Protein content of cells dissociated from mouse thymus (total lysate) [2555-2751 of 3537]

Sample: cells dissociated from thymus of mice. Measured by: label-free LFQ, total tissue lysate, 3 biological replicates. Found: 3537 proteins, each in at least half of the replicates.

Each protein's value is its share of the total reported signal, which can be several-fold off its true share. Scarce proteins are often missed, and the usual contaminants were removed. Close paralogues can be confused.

| rank | symbol | accession | protein name | share (ppm) | found in |
| --- | --- | --- | --- | --- | --- |
| 2555 | Wdr4 | Q9EP82 | tRNA (guanine-N(7)-)-methyltransferase non-catalytic subunit WDR4 | 21 | 3/3 |
| 2556 | Cnot10 | Q8BH15 | CCR4-NOT transcription complex subunit 10 | 21 | 3/3 |
| 2557 | Dok2 | O70469 | Docking protein 2 | 21 | 3/3 |
| 2558 | Crk | Q64010 | Adapter molecule crk | 21 | 3/3 |
| 2559 | Lrpap1 | P55302 | Alpha-2-macroglobulin receptor-associated protein | 21 | 3/3 |
| 2560 | Sptlc2 | P97363 | Serine palmitoyltransferase 2 | 21 | 3/3 |
| 2561 | Ube2v2 | Q9D2M8 | Ubiquitin-conjugating enzyme E2 variant 2 | 21 | 3/3 |
| 2562 | Tbc1d10b | Q8BHL3 | TBC1 domain family member 10B | 21 | 2/3 |
| 2563 | Tssc4 | Q9JHE7 | U5 small nuclear ribonucleoprotein TSSC4 | 21 | 3/3 |
| 2564 | Luc7l3 | Q5SUF2 | Luc7-like protein 3 | 21 | 3/3 |
| 2565 | Hspbap1 | Q8BK58 | HSPB1-associated protein 1 | 21 | 3/3 |
| 2566 | Selenoo | Q9DBC0 | Protein adenylyltransferase SelO, mitochondrial | 21 | 3/3 |
| 2567 | Cmpk2 | Q3U5Q7 | UMP-CMP kinase 2, mitochondrial | 21 | 3/3 |
| 2568 | Carnmt1 | Q80UY1 | Carnosine N-methyltransferase | 21 | 3/3 |
| 2569 | Ctu2 | Q3U308 | Cytoplasmic tRNA 2-thiolation protein 2 | 21 | 3/3 |
| 2570 | Sel1l | Q9Z2G6 | Protein sel-1 homolog 1 | 21 | 3/3 |
| 2571 | Chchd4 | Q8VEA4 | Mitochondrial intermembrane space import and assembly protein 40 | 21 | 3/3 |
| 2572 | Arhgap17 | Q3UIA2 | Rho GTPase-activating protein 17 | 21 | 3/3 |
| 2573 | Mavs | Q8VCF0 | Mitochondrial antiviral-signaling protein | 21 | 3/3 |
| 2574 | Fech | P22315 | Ferrochelatase, mitochondrial | 21 | 3/3 |
| 2575 | Abcd3 | P55096 | ATP-binding cassette sub-family D member 3 | 21 | 3/3 |
| 2576 | Tnik | P83510 | Traf2 and NCK-interacting protein kinase | 21 | 3/3 |
| 2577 | Wdr91 | Q7TMQ7 | WD repeat-containing protein 91 | 20 | 3/3 |
| 2578 | Trim21 | Q62191 | E3 ubiquitin-protein ligase TRIM21 | 20 | 3/3 |
| 2579 | Mrpl32 | Q9DCI9 | Large ribosomal subunit protein bL32m | 20 | 3/3 |
| 2580 | Scyl2 | Q8CFE4 | SCY1-like protein 2 | 20 | 3/3 |
| 2581 | Psd4 | Q8BLR5 | PH and SEC7 domain-containing protein 4 | 20 | 3/3 |
| 2582 | Slc9a9 | Q8BZ00 | Sodium/hydrogen exchanger 9 | 20 | 3/3 |
| 2583 | Arrb1 | Q8BWG8 | Beta-arrestin-1 | 20 | 3/3 |
| 2584 | Ascc1 | Q9D8Z1 | Activating signal cointegrator 1 complex subunit 1 | 20 | 3/3 |
| 2585 | Trappc11 | B2RXC1 | Trafficking protein particle complex subunit 11 | 20 | 3/3 |
| 2586 | Zbtb8os | Q505B7 | Protein archease | 20 | 3/3 |
| 2587 | Bri3bp | Q8BXV2 | BRI3-binding protein | 20 | 3/3 |
| 2588 | Nup93 | Q8BJ71 | Nuclear pore complex protein Nup93 | 20 | 3/3 |
| 2589 | Selenot | P62342 | Thioredoxin reductase-like selenoprotein T | 20 | 3/3 |
| 2590 | Nudt2 | P56380 | Bis(5'-nucleosyl)-tetraphosphatase [asymmetrical] | 20 | 3/3 |
| 2591 | Eri1 | Q7TMF2 | 3'-5' exoribonuclease 1 | 20 | 3/3 |
| 2592 | Armc6 | Q8BNU0 | Armadillo repeat-containing protein 6 | 20 | 3/3 |
| 2593 | Rabggta | Q9JHK4 | Geranylgeranyl transferase type-2 subunit alpha | 20 | 3/3 |
| 2594 | Nadk2 | Q8C5H8 | NAD kinase 2, mitochondrial | 20 | 3/3 |
| 2595 | Slc12a7 | Q9WVL3 | Solute carrier family 12 member 7 | 20 | 3/3 |
| 2596 | Rdh14 | Q9ERI6 | Retinol dehydrogenase 14 | 20 | 3/3 |
| 2597 | Srpra | Q9DBG7 | Signal recognition particle receptor subunit alpha | 20 | 3/3 |
| 2598 | Alox15 | P39654 | Polyunsaturated fatty acid lipoxygenase ALOX15 | 20 | 3/3 |
| 2599 | Psmg3 | Q9CZH3 | Proteasome assembly chaperone 3 | 20 | 3/3 |
| 2600 | Klc3 | Q91W40 | Kinesin light chain 3 | 20 | 3/3 |
| 2601 | Rabep2 | Q91WG2 | Rab GTPase-binding effector protein 2 | 20 | 3/3 |
| 2602 | Arap1 | Q4LDD4 | Arf-GAP with Rho-GAP domain, ANK repeat and PH domain-containing protein 1 | 20 | 3/3 |
| 2603 | Trip13 | Q3UA06 | Pachytene checkpoint protein 2 homolog | 20 | 3/3 |
| 2604 | Thoc5 | Q8BKT7 | THO complex subunit 5 homolog | 20 | 2/3 |
| 2605 | Comt | O88587 | Catechol O-methyltransferase | 20 | 3/3 |
| 2606 | Prpf4 | Q9DAW6 | U4/U6 small nuclear ribonucleoprotein Prp4 | 20 | 3/3 |
| 2607 | Cirbp | P60824 | Cold-inducible RNA-binding protein | 20 | 3/3 |
| 2608 | Eif4e2 | Q8BMB3 | Eukaryotic translation initiation factor 4E type 2 | 20 | 3/3 |
| 2609 | Sp3 | O70494 | Transcription factor Sp3 | 20 | 2/3 |
| 2610 | Syap1 | Q9D5V6 | Synapse-associated protein 1 | 20 | 3/3 |
| 2611 | Znf143 | O70230 | Zinc finger protein 143 | 20 | 3/3 |
| 2612 | Sar1b | Q9CQC9 | Small COPII coat GTPase SAR1B | 20 | 3/3 |
| 2613 | Pum3 | Q8BKS9 | Pumilio homolog 3 | 20 | 3/3 |
| 2614 | Pacsin1 | Q61644 | Protein kinase C and casein kinase substrate in neurons protein 1 | 20 | 3/3 |
| 2615 | Pptc7 | Q6NVE9 | Protein phosphatase PTC7 homolog | 19 | 3/3 |
| 2616 | Htatsf1 | Q8BGC0 | 17S U2 SnRNP complex component HTATSF1 | 19 | 3/3 |
| 2617 | Kdm3a | Q6PCM1 | Lysine-specific demethylase 3A | 19 | 3/3 |
| 2618 | Xpo4 | Q9ESJ0 | Exportin-4 | 19 | 3/3 |
| 2619 | Gpkow | Q56A08 | G-patch domain and KOW motifs-containing protein | 19 | 2/3 |
| 2620 | Clcc1 | Q99LI2 | Chloride channel CLIC-like protein 1 | 19 | 3/3 |
| 2621 | Lrch3 | Q8BVU0 | DISP complex protein LRCH3 | 19 | 3/3 |
| 2622 | Pde6d | O55057 | Retinal rod rhodopsin-sensitive cGMP 3',5'-cyclic phosphodiesterase subunit delta | 19 | 3/3 |
| 2623 | Ddx20 | Q9JJY4 | Probable ATP-dependent RNA helicase DDX20 | 19 | 3/3 |
| 2624 | Tnpo2 | Q99LG2 | Transportin-2 | 19 | 3/3 |
| 2625 | Tf | Q921I1 | Serotransferrin | 19 | 3/3 |
| 2626 | Vps33b | P59016 | Vacuolar protein sorting-associated protein 33B | 19 | 3/3 |
| 2627 | Heatr3 | Q8BQM4 | HEAT repeat-containing protein 3 | 19 | 3/3 |
| 2628 | Oard1 | Q8R5F3 | ADP-ribose glycohydrolase OARD1 | 19 | 3/3 |
| 2629 | Lpp | Q8BFW7 | Lipoma-preferred partner homolog | 19 | 3/3 |
| 2630 | Mob3a | Q8BSU7 | MOB kinase activator 3A | 19 | 3/3 |
| 2631 | Ap3s1 | Q9DCR2 | AP-3 complex subunit sigma-1 | 19 | 3/3 |
| 2632 | Vps45 | P97390 | Vacuolar protein sorting-associated protein 45 | 19 | 3/3 |
| 2633 | Pip4k2c | Q91XU3 | Phosphatidylinositol 5-phosphate 4-kinase type-2 gamma | 19 | 3/3 |
| 2634 | Frg1 | P97376 | Protein FRG1 | 19 | 3/3 |
| 2635 | Rhoh | Q9D3G9 | Rho-related GTP-binding protein RhoH | 19 | 3/3 |
| 2636 | Dctn6 | Q9WUB4 | Dynactin subunit 6 | 19 | 3/3 |
| 2637 | Gne | Q91WG8 | Bifunctional UDP-N-acetylglucosamine 2-epimerase/N-acetylmannosamine kinase | 19 | 3/3 |
| 2638 | Exog | Q8C163 | Nuclease EXOG, mitochondrial | 19 | 3/3 |
| 2639 | Tprg1l | Q9DBS2 | Tumor protein p63-regulated gene 1-like protein | 19 | 3/3 |
| 2640 | Slc29a1 | Q9JIM1 | Equilibrative nucleoside transporter 1 | 19 | 3/3 |
| 2641 | Stx12 | Q9ER00 | Syntaxin-12 | 19 | 2/3 |
| 2642 | Max | P28574 | Protein max | 19 | 3/3 |
| 2643 | Galt | Q03249 | Galactose-1-phosphate uridylyltransferase | 19 | 2/3 |
| 2644 | Tex30 | Q3TUU5 | Testis-expressed protein 30 | 19 | 3/3 |
| 2645 | Galns | Q571E4 | N-acetylgalactosamine-6-sulfatase | 19 | 2/3 |
| 2646 | Arl2 | Q9D0J4 | ADP-ribosylation factor-like protein 2 | 19 | 3/3 |
| 2647 | Aga | Q64191 | N(4)-(beta-N-acetylglucosaminyl)-L-asparaginase | 19 | 3/3 |
| 2648 | Echdc1 | Q9D9V3 | Ethylmalonyl-CoA decarboxylase | 19 | 3/3 |
| 2649 | Otud4 | B2RRE7 | OTU domain-containing protein 4 | 19 | 3/3 |
| 2650 | Smc1a | Q9CU62 | Structural maintenance of chromosomes protein 1A | 19 | 3/3 |
| 2651 | Rbck1 | Q9WUB0 | RanBP-type and C3HC4-type zinc finger-containing protein 1 | 19 | 3/3 |
| 2652 | Galnt7 | Q80VA0 | N-acetylgalactosaminyltransferase 7 | 19 | 3/3 |
| 2653 | Tubgcp2 | Q921G8 | Gamma-tubulin complex component 2 | 18 | 3/3 |
| 2654 | Rab24 | P35290 | Ras-related protein Rab-24 | 18 | 3/3 |
| 2655 | Pag1 | Q3U1F9 | Phosphoprotein associated with glycosphingolipid-enriched microdomains 1 | 18 | 3/3 |
| 2656 | Sdf2 | Q9DCT5 | Stromal cell-derived factor 2 | 18 | 3/3 |
| 2657 | Cds2 | Q99L43 | Phosphatidate cytidylyltransferase 2 | 18 | 3/3 |
| 2658 | Cpsf7 | Q8BTV2 | Cleavage and polyadenylation specificity factor subunit 7 | 18 | 3/3 |
| 2659 | Foxo1 | Q9R1E0 | Forkhead box protein O1 | 18 | 3/3 |
| 2660 | Rfk | Q8CFV9 | Riboflavin kinase | 18 | 3/3 |
| 2661 | Pcid2 | Q8BFV2 | PCI domain-containing protein 2 | 18 | 3/3 |
| 2662 | Prkag1 | O54950 | 5'-AMP-activated protein kinase subunit gamma-1 | 18 | 3/3 |
| 2663 | Chmp6 | P0C0A3 | Charged multivesicular body protein 6 | 18 | 3/3 |
| 2664 | Traf2 | P39429 | TNF receptor-associated factor 2 | 18 | 2/3 |
| 2665 | Nisch | Q80TM9 | Nischarin | 18 | 3/3 |
| 2666 | Pelo | Q80X73 | Protein pelota homolog | 18 | 2/3 |
| 2667 | Gba1 | P17439 | Lysosomal acid glucosylceramidase | 18 | 3/3 |
| 2668 | Rwdd1 | Q9CQK7 | RWD domain-containing protein 1 | 18 | 3/3 |
| 2669 | Srgap2 | Q91Z67 | SLIT-ROBO Rho GTPase-activating protein 2 | 18 | 3/3 |
| 2670 | Cnpy3 | Q9DAU1 | Protein canopy homolog 3 | 18 | 2/3 |
| 2671 | Prkca | P20444 | Protein kinase C alpha type | 18 | 3/3 |
| 2672 | Gfer | P56213 | FAD-linked sulfhydryl oxidase ALR | 18 | 3/3 |
| 2673 | Abcd1 | P48410 | ATP-binding cassette sub-family D member 1 | 18 | 3/3 |
| 2674 | Abcf3 | Q8K268 | ATP-binding cassette sub-family F member 3 | 18 | 3/3 |
| 2675 | Tmem109 | Q3UBX0 | Voltage-gated monoatomic cation channel TMEM109 | 18 | 2/3 |
| 2676 | Mpeg1 | A1L314 | Macrophage-expressed gene 1 protein | 18 | 2/3 |
| 2677 | Urm1 | Q9D2P4 | Ubiquitin-related modifier 1 | 18 | 3/3 |
| 2678 | Maea | Q4VC33 | E3 ubiquitin-protein transferase MAEA | 18 | 3/3 |
| 2679 | Mrpl21 | Q9D1N9 | Large ribosomal subunit protein bL21m | 18 | 2/3 |
| 2680 | Dcakd | Q8BHC4 | Dephospho-CoA kinase domain-containing protein | 18 | 3/3 |
| 2681 | Mrpl10 | Q3TBW2 | Large ribosomal subunit protein uL10m | 18 | 2/3 |
| 2682 | Ube4a | E9Q735 | Ubiquitin conjugation factor E4 A | 18 | 3/3 |
| 2683 | Naa30 | Q8CES0 | N-alpha-acetyltransferase 30 | 18 | 3/3 |
| 2684 | Mboat7 | Q8CHK3 | Membrane-bound acylglycerophosphatidylinositol O-acyltransferase MBOAT7 | 18 | 3/3 |
| 2685 | Atrx | Q61687 | Transcriptional regulator ATRX | 18 | 2/3 |
| 2686 | Mfsd10 | Q9D2V8 | Major facilitator superfamily domain-containing protein 10 | 18 | 3/3 |
| 2687 | Sh2d2a | Q9QXK9 | SH2 domain-containing protein 2A | 18 | 3/3 |
| 2688 | Prpf18 | Q8BM39 | Pre-mRNA-splicing factor 18 | 18 | 3/3 |
| 2689 | Eea1 | Q8BL66 | Early endosome antigen 1 | 18 | 2/3 |
| 2690 | Mcat | Q8R3F5 | Malonyl-CoA-acyl carrier protein transacylase, mitochondrial | 18 | 3/3 |
| 2691 | Tkfc | Q8VC30 | Triokinase/FMN cyclase | 18 | 3/3 |
| 2692 | Akap8l | Q9R0L7 | A-kinase anchor protein 8-like | 18 | 3/3 |
| 2693 | Ube2r2 | Q6ZWZ2 | Ubiquitin-conjugating enzyme E2 R2 | 18 | 3/3 |
| 2694 | Ppcs | Q8VDG5 | Phosphopantothenate--cysteine ligase | 18 | 3/3 |
| 2695 | Cbx5 | Q61686 | Chromobox protein homolog 5 | 18 | 3/3 |
| 2696 | Rag2 | P21784 | V(D)J recombination-activating protein 2 | 18 | 3/3 |
| 2697 | Hscb | Q8K3A0 | Iron-sulfur cluster co-chaperone protein HscB | 18 | 2/3 |
| 2698 | Washc5 | Q8C2E7 | WASH complex subunit 5 | 18 | 3/3 |
| 2699 | Prmt3 | Q922H1 | Protein arginine N-methyltransferase 3 | 18 | 3/3 |
| 2700 | Prkrip1 | Q9CWV6 | PRKR-interacting protein 1 | 18 | 3/3 |
| 2701 | Stx5 | Q8K1E0 | Syntaxin-5 | 18 | 3/3 |
| 2702 | Trappc4 | Q9ES56 | Trafficking protein particle complex subunit 4 | 17 | 3/3 |
| 2703 | Pin4 | Q9CWW6 | Peptidyl-prolyl cis-trans isomerase NIMA-interacting 4 | 17 | 3/3 |
| 2704 | Znf622 | Q91VY9 | Cytoplasmic 60S subunit biogenesis factor ZNF622 | 17 | 3/3 |
| 2705 | Fam76b | Q80XP8 | Protein FAM76B | 17 | 3/3 |
| 2706 | Pts | Q9R1Z7 | 6-pyruvoyl tetrahydrobiopterin synthase | 17 | 3/3 |
| 2707 | Srsf10 | Q9R0U0 | Serine/arginine-rich splicing factor 10 | 17 | 3/3 |
| 2708 | Gpsm3 | Q3U1Z5 | G-protein-signaling modulator 3 | 17 | 3/3 |
| 2709 | Eef1akmt1 | Q9CY45 | EEF1A lysine methyltransferase 1 | 17 | 3/3 |
| 2710 | Snx15 | Q91WE1 | Sorting nexin-15 | 17 | 3/3 |
| 2711 | Hsd17b11 | Q9EQ06 | Estradiol 17-beta-dehydrogenase 11 | 17 | 3/3 |
| 2712 | Cd2 | P08920 | T-cell surface antigen CD2 | 17 | 3/3 |
| 2713 | Mrps2 | Q924T2 | Small ribosomal subunit protein uS2m | 17 | 2/3 |
| 2714 | Mitd1 | Q8VDV8 | MIT domain-containing protein 1 | 17 | 3/3 |
| 2715 | Spg7 | Q3ULF4 | Mitochondrial inner membrane m-AAA protease component paraplegin | 17 | 3/3 |
| 2716 | Rab4b | Q91ZR1 | Ras-related protein Rab-4B | 17 | 3/3 |
| 2717 | Gnl3 | Q8CI11 | Guanine nucleotide-binding protein-like 3 | 17 | 3/3 |
| 2718 | Polr2d | Q9D7M8 | DNA-directed RNA polymerase II subunit RPB4 | 17 | 3/3 |
| 2719 | Ccdc9 | Q8VC31 | Coiled-coil domain-containing protein 9 | 17 | 3/3 |
| 2720 | Nop9 | Q8BMC4 | Nucleolar protein 9 | 17 | 3/3 |
| 2721 | Tpd52 | Q62393 | Tumor protein D52 | 17 | 3/3 |
| 2722 | Cd74 | P04441 | H-2 class II histocompatibility antigen gamma chain | 17 | 3/3 |
| 2723 | Asah1 | Q9WV54 | Acid ceramidase | 17 | 2/3 |
| 2724 | Fgd3 | O88842 | FYVE, RhoGEF and PH domain-containing protein 3 | 17 | 3/3 |
| 2725 | Ubxn4 | Q8VCH8 | UBX domain-containing protein 4 | 17 | 3/3 |
| 2726 | Sdcbp | O08992 | Syntenin-1 | 17 | 3/3 |
| 2727 | Ergic2 | Q9CR89 | Endoplasmic reticulum-Golgi intermediate compartment protein 2 | 17 | 2/3 |
| 2728 | Cd1d1 | P11609 | Antigen-presenting glycoprotein CD1d1 | 17 | 3/3 |
| 2729 | Cdk5 | P49615 | Cyclin-dependent kinase 5 | 17 | 3/3 |
| 2730 | Faim | Q9WUD8 | Fas apoptotic inhibitory molecule 1 | 17 | 3/3 |
| 2731 | Dnajc24 | Q91ZF0 | DnaJ homolog subfamily C member 24 | 17 | 3/3 |
| 2732 | Swap70 | Q6A028 | Switch-associated protein 70 | 17 | 3/3 |
| 2733 | Slirp | Q9D8T7 | SRA stem-loop-interacting RNA-binding protein, mitochondrial | 17 | 3/3 |
| 2734 | Aarsd1 | Q3THG9 | Alanyl-tRNA editing protein Aarsd1 | 17 | 3/3 |
| 2735 | Dhrs7b | Q99J47 | Dehydrogenase/reductase SDR family member 7B | 17 | 3/3 |
| 2736 | Gpalpp1 | Q69ZC8 | GPALPP motifs-containing protein 1 | 17 | 3/3 |
| 2737 | Kifbp | Q6ZPU9 | KIF-binding protein | 17 | 3/3 |
| 2738 | Helz2 | E9QAM5 | 3'-5' exoribonuclease HELZ2 | 17 | 2/3 |
| 2739 | Smarcal1 | Q8BJL0 | SWI/SNF-related matrix-associated actin-dependent regulator of chromatin subfamily A-like protein 1 | 17 | 3/3 |
| 2740 | Pi4kb | Q8BKC8 | Phosphatidylinositol 4-kinase beta | 17 | 3/3 |
| 2741 | Ppil3 | Q9D6L8 | Peptidyl-prolyl cis-trans isomerase-like 3 | 17 | 3/3 |
| 2742 | Nudt9 | Q8BVU5 | ADP-ribose pyrophosphatase, mitochondrial | 17 | 3/3 |
| 2743 | Macf1 | Q9QXZ0 | Microtubule-actin cross-linking factor 1, isoforms 1/2/3/4 | 17 | 3/3 |
| 2744 | Cert1 | Q9EQG9 | Ceramide transfer protein | 17 | 3/3 |
| 2745 | Ipo11 | Q8K2V6 | Importin-11 | 17 | 3/3 |
| 2746 | Ankrd10 | Q99LW0 | Ankyrin repeat domain-containing protein 10 | 17 | 3/3 |
| 2747 | Stambp | Q9CQ26 | STAM-binding protein | 17 | 3/3 |
| 2748 | Cdk5rap3 | Q99LM2 | CDK5 regulatory subunit-associated protein 3 | 17 | 3/3 |
| 2749 | Clp1 | Q99LI9 | Polyribonucleotide 5'-hydroxyl-kinase Clp1 | 17 | 3/3 |
| 2750 | Svil | Q8K4L3 | Supervillin | 17 | 3/3 |
| 2751 | Yif1b | Q9CX30 | Protein YIF1B | 17 | 3/3 |